Title: Escherichia coli yfeW – Putative D-alanyl-D-alanine carboxypeptidase [P77619]

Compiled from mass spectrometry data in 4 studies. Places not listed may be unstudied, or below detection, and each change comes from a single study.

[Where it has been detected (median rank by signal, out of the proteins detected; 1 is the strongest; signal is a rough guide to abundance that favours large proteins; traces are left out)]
  cultured cells  rank 1400 of 2200 (2 studies, 1300 to 1400)
  biofilm  rank 1700 of 2500 (1 study)

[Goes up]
  human serum vs RPMI medium, 2 h [Escherichia coli clinical strain MS14384 cells]: 3.2× (n=6)